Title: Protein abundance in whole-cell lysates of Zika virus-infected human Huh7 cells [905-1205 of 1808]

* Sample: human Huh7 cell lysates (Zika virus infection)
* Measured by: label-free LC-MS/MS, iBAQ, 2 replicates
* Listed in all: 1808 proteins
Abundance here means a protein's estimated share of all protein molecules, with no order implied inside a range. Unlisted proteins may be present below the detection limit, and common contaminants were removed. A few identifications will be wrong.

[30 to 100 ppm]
gene,protein id,description
AAAS,Q9NRG9,Aladin
ABCB6/BPIFA1,Q9NP58,ATP-binding cassette sub-family B member 6
ABCE1,P61221,ATP-binding cassette sub-family E member 1
ACBD3,Q9H3P7,Golgi resident protein GCP60
ACOT13,Q9NPJ3,Acyl-coenzyme A thioesterase 13
ACOX1,Q15067,Peroxisomal acyl-coenzyme A oxidase 1
ACSL4,O60488,Long-chain-fatty-acid--CoA ligase 4
ACTL6A,O96019,Actin-like protein 6A
AGR2,O95994,Anterior gradient protein 2 homolog
AHCYL1,O43865,S-adenosylhomocysteine hydrolase-like protein 1
AKR1A1,P14550,Aldo-keto reductase family 1 member A1
AKR1B1,P15121,Aldo-keto reductase family 1 member B1
ALDH7A1,P49419,Alpha-aminoadipic semialdehyde dehydrogenase
ANOS1,P23352,Anosmin-1
ANXA11,P50995,Annexin A11
ANXA6,P08133,Annexin A6
AP1B1,Q10567,AP-1 complex subunit beta-1
ARF5,P84085,ADP-ribosylation factor 5
ARL1,P40616,ADP-ribosylation factor-like protein 1
ARPC1B,O15143,Actin-related protein 2/3 complex subunit 1B
ASIP,P42127,Agouti-signaling protein
ATL2,Q8NHH9,Atlastin-2
BCAM,P50895,Basal cell adhesion molecule
BCAP31,P51572,B-cell receptor-associated protein 31
BCAS2,O75934,Pre-mRNA-splicing factor SPF27
BCL2L13,Q9BXK5,Bcl-2-like protein 13
BIN1,O00499,Myc box-dependent-interacting protein 1
BLM/RARS1,P54132,RecQ-like DNA helicase BLM
BLVRA,P53004,Biliverdin reductase A
BOP1,Q14137,Ribosome biogenesis protein BOP1
BZW1,Q7L1Q6,eIF5-mimic protein 2
CAAP1,Q9H8G2,Caspase activity and apoptosis inhibitor 1
CAMK2D,Q13557,Calcium/calmodulin-dependent protein kinase type II subunit delta
CAPG,P40121,Macrophage-capping protein
CCDC86,Q9H6F5,Coiled-coil domain-containing protein 86
CD276,Q5ZPR3,CD276 antigen
CD53,P19397,Leukocyte surface antigen CD53
CDH1,P12830,Cadherin-1
CHMP4B,Q9H444,Charged multivesicular body protein 4b
CHORDC1,Q9UHD1,Cysteine and histidine-rich domain-containing protein 1
CHRNA7,P36544,Neuronal acetylcholine receptor subunit alpha-7
CISH,Q9NSE2,Cytokine-inducible SH2-containing protein
CLCC1,Q96S66,Chloride channel CLIC-like protein 1
CLCN1,P35523,Chloride channel protein 1
CLINT1,Q14677,Clathrin interactor 1
CLPTM1,O96005,Putative lipid scramblase CLPTM1
CLTB,P09497,Clathrin light chain B
CLU,P10909,Clusterin
CNDP2,Q96KP4,Cytosolic non-specific dipeptidase
COA6,Q5JTJ3,Cytochrome c oxidase assembly factor 6 homolog
COL4A2,P08572,Collagen alpha-2(IV) chain
COPB1,P53618,Coatomer subunit beta
COPS2,P61201,COP9 signalosome complex subunit 2
COPS4,Q9BT78,COP9 signalosome complex subunit 4
COX20,Q5RI15,"Cytochrome c oxidase assembly protein COX20, mitochondrial"
CSDE1,O75534,Cold shock domain-containing protein E1
CSNK1D/IDH2,P48730,Casein kinase I isoform delta
CSTF2/CSTF2T,P33240,Cleavage stimulation factor subunit 2
CTBP1,Q13363,C-terminal-binding protein 1
CTSA,P10619,Lysosomal protective protein
CTSB,P07858,Cathepsin B
CTSZ,Q9UBR2,Cathepsin Z
CXADR,P78310,Coxsackievirus and adenovirus receptor
CYP51A1,Q16850,Lanosterol 14-alpha demethylase
DDX1,Q92499,ATP-dependent RNA helicase DDX1
DDX18,Q9NVP1,ATP-dependent RNA helicase DDX18
DDX39A,O00148,ATP-dependent RNA helicase DDX39A
DDX6,P26196,Probable ATP-dependent RNA helicase DDX6
DEK,P35659,Protein DEK
DERL1,Q9BUN8,Derlin-1
DHRS7,Q9Y394,Dehydrogenase/reductase SDR family member 7
DKC1,O60832,H/ACA ribonucleoprotein complex subunit DKC1
DNAJC3,Q13217,DnaJ homolog subfamily C member 3
DNAJC7,Q99615,DnaJ homolog subfamily C member 7
DNAJC9,Q8WXX5,DnaJ homolog subfamily C member 9
DNASE2,O00115,Deoxyribonuclease-2-alpha
DPP4,P27487,Dipeptidyl peptidase 4
EBNA1BP2,Q99848,Probable rRNA-processing protein EBP2
EDF1,O60869,Endothelial differentiation-related factor 1
EEF1E1,O43324,Eukaryotic translation elongation factor 1 epsilon-1
EFTUD2,Q15029,116 kDa U5 small nuclear ribonucleoprotein component
EGFR,P00533,Epidermal growth factor receptor
EIF2S2,P20042,Eukaryotic translation initiation factor 2 subunit 2
EIF3C/EIF3CL,Q99613,Eukaryotic translation initiation factor 3 subunit C
EIF3J,O75822,Eukaryotic translation initiation factor 3 subunit J
EIF4A2,Q14240,Eukaryotic initiation factor 4A-II
EIF4G1,Q04637,Eukaryotic translation initiation factor 4 gamma 1
EIF5,P55010,Eukaryotic translation initiation factor 5
EIF5B,O60841,Eukaryotic translation initiation factor 5B
ELAC2,Q9BQ52,Zinc phosphodiesterase ELAC protein 2
ELOB,Q15370,Elongin-B
ELOVL3,Q9HB03,Very long chain fatty acid elongase 3
ENAH,Q8N8S7,Protein enabled homolog
EPHA2,P29317,Ephrin type-A receptor 2
ERLIN1,O75477,Erlin-1
ETV4/GPD2,P43268,ETS translocation variant 4
FADS2,O95864,Acyl-CoA 6-desaturase
FAHD1/MZT2A,Q6P587,"Oxaloacetate tautomerase FAHD1, mitochondrial"
FBL,P22087,rRNA 2'-O-methyltransferase fibrillarin
FDPS,P14324,Farnesyl pyrophosphate synthase
FIP1L1,Q6UN15,Pre-mRNA 3'-end-processing factor FIP1
FKBP2,P26885,Peptidyl-prolyl cis-trans isomerase FKBP2
FKBP8,Q14318,Peptidyl-prolyl cis-trans isomerase FKBP8
FUBP3,Q96I24,Far upstream element-binding protein 3
FXR1,P51114,RNA-binding protein FXR1
FXR2,P51116,RNA-binding protein FXR2
GAA,P10253,Lysosomal alpha-glucosidase
GALNT2,Q10471,Polypeptide N-acetylgalactosaminyltransferase 2
GATA3,P23771,Trans-acting T-cell-specific transcription factor GATA-3
GDI1,P31150,Rab GDP dissociation inhibitor alpha
GLB1,P16278,Beta-galactosidase
GLCE/GLS,O94923,D-glucuronyl C5-epimerase
GMPS,P49915,GMP synthase [glutamine-hydrolyzing]
GNA11/GNA14,P29992,Guanine nucleotide-binding protein subunit alpha-11
GRSF1,Q12849,G-rich sequence factor 1
GSN,P06396,Gelsolin
GSS,P48637,Glutathione synthetase
GTF2I,P78347,General transcription factor II-I
GYG1,P46976,Glycogenin-1
HADH/DDR2,Q16836,"Hydroxyacyl-coenzyme A dehydrogenase, mitochondrial"
HDAC1,Q13547,Histone deacetylase 1
HDHD5,Q9BXW7,Haloacid dehalogenase-like hydrolase domain-containing 5
HNMT,P50135,Histamine N-methyltransferase
HNRNPH2,P55795,Heterogeneous nuclear ribonucleoprotein H2
HSD17B12,Q53GQ0,Very-long-chain 3-oxoacyl-CoA reductase
HSDL2,Q6YN16,Hydroxysteroid dehydrogenase-like protein 2
IDH3B,O43837,"Isocitrate dehydrogenase [NAD] subunit beta, mitochondrial"
IFI30,P13284,Gamma-interferon-inducible lysosomal thiol reductase
IGF2BP3,O00425,Insulin-like growth factor 2 mRNA-binding protein 3
ILVBL,A1L0T0,2-hydroxyacyl-CoA lyase 2
IMPA1,P29218,Inositol monophosphatase 1
IPO7,O95373,Importin-7
ITGAV,P06756,Integrin alpha-V
KPNA6,O60684,Importin subunit alpha-7
KRR1,Q13601,KRR1 small subunit processome component homolog
L1RE1,Q9UN81,LINE-1 retrotransposable element ORF1 protein
LAMP1,P11279,Lysosome-associated membrane glycoprotein 1
LBR,Q14739,Delta(14)-sterol reductase LBR
LCAT/OAT,P04180,Phosphatidylcholine-sterol acyltransferase
LGALS8,O00214,Galectin-8
LIN7C/LIN7A,Q9NUP9,Protein lin-7 homolog C
LMF2,Q9BU23,Lipase maturation factor 2
LMNB2,Q03252,Lamin-B2
LNPK,Q9C0E8,Endoplasmic reticulum junction formation protein lunapark
LONP2/BPHL,Q86WA8,"Lon protease homolog 2, peroxisomal"
LPP,Q93052,Lipoma-preferred partner
LRRC47,Q8N1G4,Leucine-rich repeat-containing protein 47
LSM12,Q3MHD2,Protein LSM12
LSM2,Q9Y333,U6 snRNA-associated Sm-like protein LSm2
LSM7,Q9UK45,U6 snRNA-associated Sm-like protein LSm7
LUC7L2/FMC1,Q9Y383,Putative RNA-binding protein Luc7-like 2
LYAR,Q9NX58,Cell growth-regulating nucleolar protein
LYPLA1,O75608,Acyl-protein thioesterase 1
LYPLA2,O95372,Acyl-protein thioesterase 2
M6PR,P20645,Cation-dependent mannose-6-phosphate receptor
MACROH2A1,O75367,Core histone macro-H2A.1
MAGEB2,O15479,Melanoma-associated antigen B2
MANF,P55145,Mesencephalic astrocyte-derived neurotrophic factor
MAOB,P27338,Amine oxidase [flavin-containing] B
MAP2K1/MAP2K2,Q02750,Dual specificity mitogen-activated protein kinase kinase 1
MAPK1,P28482,Mitogen-activated protein kinase 1
MAVS,Q7Z434,Mitochondrial antiviral-signaling protein
MCM5,P33992,DNA replication licensing factor MCM5
MESD,Q14696,LRP chaperone MESD
METAP1,P53582,Methionine aminopeptidase 1
MIPEP,Q99797,Mitochondrial intermediate peptidase
MIXL1,Q9H2W2,Homeobox protein MIXL1
MOGS,Q13724,Mannosyl-oligosaccharide glucosidase
MTAP,Q13126,S-methyl-5'-thioadenosine phosphorylase
NACA,E9PAV3,"Nascent polypeptide-associated complex subunit alpha, muscle-specific form"
NANS,Q9NR45,N-acetylneuraminate-9-phosphate synthase
NAXE,Q8NCW5,NAD(P)H-hydrate epimerase
NCEH1,Q6PIU2,Neutral cholesterol ester hydrolase 1
NDRG2,Q9UN36,Protein NDRG2
NDUFA8,P51970,NADH dehydrogenase [ubiquinone] 1 alpha subcomplex subunit 8
NDUFV1/TSC2,P49821,"NADH dehydrogenase [ubiquinone] flavoprotein 1, mitochondrial"
NEU1,Q99519,Sialidase-1
NHP2,Q9NX24,H/ACA ribonucleoprotein complex subunit 2
NOMO2/NOMO3,Q5JPE7,BOS complex subunit NOMO2
NOP2,P46087,28S rRNA (cytosine(4447)-C(5))-methyltransferase
NPTN,Q9Y639,Neuroplastin
NR2C1,P13056,Nuclear receptor subfamily 2 group C member 1
NUBPL,Q8TB37,Iron-sulfur cluster transfer protein NUBPL
NUP155,O75694,Nuclear pore complex protein Nup155
NUP35,Q8NFH5,Nucleoporin NUP35
NUP37,Q8NFH4,Nucleoporin Nup37
NUP43,Q8NFH3,Nucleoporin Nup43
NUP93,Q8N1F7,Nuclear pore complex protein Nup93
OSBP,P22059,Oxysterol-binding protein 1
P3H1,Q32P28,Prolyl 3-hydroxylase 1
P4HA2,O15460,Prolyl 4-hydroxylase subunit alpha-2
PABPC4,Q13310,Polyadenylate-binding protein 4
PAPSS2,O95340,Bifunctional 3'-phosphoadenosine 5'-phosphosulfate synthase 2
PCNP,Q8WW12,PEST proteolytic signal-containing nuclear protein
PDCD6,O75340,Programmed cell death protein 6
PDGFRB/DLD,P09619,Platelet-derived growth factor receptor beta
PEF1,Q9UBV8,Peflin
PEG10,Q86TG7,Retrotransposon-derived protein PEG10
PGM3,O95394,Phosphoacetylglucosamine mutase
PHPT1,Q9NRX4,14 kDa phosphohistidine phosphatase
PITPNB,P48739,Phosphatidylinositol transfer protein beta isoform
PLPBP,O94903,Pyridoxal phosphate homeostasis protein
PMPCA,Q10713,Mitochondrial-processing peptidase subunit alpha
PMPCB,O75439,Mitochondrial-processing peptidase subunit beta
PNP,P00491,Purine nucleoside phosphorylase
POLR2H,P52434,"DNA-directed RNA polymerases I, II, and III subunit RPABC3"
PPIL1,Q9Y3C6,Peptidyl-prolyl cis-trans isomerase-like 1
PRKACB,P22694,cAMP-dependent protein kinase catalytic subunit beta
PRKCH,P24723,Protein kinase C eta type
PRMT5,O14744,Protein arginine N-methyltransferase 5
PROX1,Q92786,Prospero homeobox protein 1
PRRC1,Q96M27,Protein PRRC1
PRXL2A,Q9BRX8,Peroxiredoxin-like 2A
PSMC1,P62191,26S proteasome regulatory subunit 4
PSMD12,O00232,26S proteasome non-ATPase regulatory subunit 12
PSMD3,O43242,26S proteasome non-ATPase regulatory subunit 3
PSME2,Q9UL46,Proteasome activator complex subunit 2
PYCR2,Q96C36,Pyrroline-5-carboxylate reductase 2
QDPR,P09417,Dihydropteridine reductase
QPRT,Q15274,Nicotinate-nucleotide pyrophosphorylase [carboxylating]
RAB10,P61026,Ras-related protein Rab-10
RAB13,P51153,Ras-related protein Rab-13
RAB35,Q15286,Ras-related protein Rab-35
RAB5A,P20339,Ras-related protein Rab-5A
RAB8A,P61006,Ras-related protein Rab-8A
RAE1,P78406,mRNA export factor RAE1
RALA/RALB,P11233,Ras-related protein Ral-A
RALY,Q9UKM9,RNA-binding protein Raly
RCC2,Q9P258,Protein RCC2
RNPEP,Q9H4A4,Aminopeptidase B
RPA1,P27694,Replication protein A 70 kDa DNA-binding subunit
RRAS2,P62070,Ras-related protein R-Ras2
RRS1,Q15050,Ribosome biogenesis regulatory protein homolog
SACM1L,Q9NTJ5,Phosphatidylinositol-3-phosphatase SAC1
SAE1,Q9UBE0,SUMO-activating enzyme subunit 1
SAR1A,Q9NR31,Small COPII coat GTPase SAR1A
SCAMP2,O15127,Secretory carrier-associated membrane protein 2
SDF2L1,Q9HCN8,Stromal cell-derived factor 2-like protein 1
SDF4,Q9BRK5,45 kDa calcium-binding protein
SEC11A,P67812,Signal peptidase complex catalytic subunit SEC11A
SEC31A,O94979,Protein transport protein Sec31A
SEC62,Q99442,Translocation protein SEC62
SEPTIN9,Q9UHD8,Septin-9
SF3A3,Q12874,Splicing factor 3A subunit 3
SF3B2,Q13435,Splicing factor 3B subunit 2
SH3GL1/SH3GL2,Q99961,Endophilin-A2
SLC16A1,P53985,Monocarboxylate transporter 1
SLC1A5,Q15758,Neutral amino acid transporter B(0)
SLC25A11,Q02978,Mitochondrial 2-oxoglutarate/malate carrier protein
SLC25A24,Q6NUK1,Mitochondrial adenyl nucleotide antiporter SLC25A24
SMAP,O00193,Small acidic protein
SMARCC1,Q92922,SWI/SNF complex subunit SMARCC1
SMN1,Q16637,Survival motor neuron protein
SNRNP40,Q96DI7,U5 small nuclear ribonucleoprotein 40 kDa protein
SNURF,Q9Y675,SNRPN upstream reading frame protein
SNX3,O60493,Sorting nexin-3
SORD,Q00796,Sorbitol dehydrogenase
SPCS3,P61009,Signal peptidase complex subunit 3
SRI,P30626,Sorcin
SRRT,Q9BXP5,Serrate RNA effector molecule homolog
SRSF11,Q05519,Serine/arginine-rich splicing factor 11
SRSF5,Q13243,Serine/arginine-rich splicing factor 5
STAT1,P42224,Signal transducer and activator of transcription 1-alpha/beta
STBD1,O95210,Starch-binding domain-containing protein 1
STX12,Q86Y82,Syntaxin-12
TAF15,Q92804,TATA-binding protein-associated factor 2N
TBCB,Q99426,Tubulin-folding cofactor B
TCEA1,P23193,Transcription elongation factor A protein 1
TECR,Q9NZ01,Very-long-chain enoyl-CoA reductase
THRAP3,Q9Y2W1,Thyroid hormone receptor-associated protein 3
TIAL1,Q01085,Nucleolysin TIAR
TM9SF4,Q92544,Transmembrane 9 superfamily member 4
TMEM14B/ABHD10,Q9NUH8,Transmembrane protein 14B
TMEM33,P57088,Transmembrane protein 33
TOMM20,Q15388,Mitochondrial import receptor subunit TOM20 homolog
TOP2A,P11388,DNA topoisomerase 2-alpha
TPR,P12270,Nucleoprotein TPR
TSFM/NKX2-1,P43897,"Elongation factor Ts, mitochondrial"
TST,Q16762,Thiosulfate sulfurtransferase
TUBB2A,Q13885,Tubulin beta-2A chain
TUBB4A,P04350,Tubulin beta-4A chain
U2SURP,O15042,U2 snRNP-associated SURP motif-containing protein
UBA2,Q9UBT2,SUMO-activating enzyme subunit 2
UBE2M,P61081,NEDD8-conjugating enzyme Ubc12
UCHL3,P15374,Ubiquitin carboxyl-terminal hydrolase isozyme L3
UMOD,P07911,Uromodulin
UMPS/PDHB,P11172,Uridine 5'-monophosphate synthase
USO1,O60763,General vesicular transport factor p115
VAMP5,O95183,Vesicle-associated membrane protein 5
VBP1,P61758,Prefoldin subunit 3
VCAN,P13611,Versican core protein
VPS35,Q96QK1,Vacuolar protein sorting-associated protein 35
WDR12,Q9GZL7,Ribosome biogenesis protein WDR12
WDR5,P61964,WD repeat-containing protein 5
WFS1,O76024,Wolframin
XPO1,O14980,Exportin-1
ZMPSTE24,O75844,CAAX prenyl protease 1 homolog
ZNF205,O95201,Transcriptional repressor RHIT

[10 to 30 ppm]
gene name,accession,protein name
BAZ1A,Q9NRL2,Bromodomain adjacent to zinc finger domain protein 1A
EDC4,Q6P2E9,Enhancer of mRNA-decapping protein 4
HEBP1,Q9NRV9,Heme-binding protein 1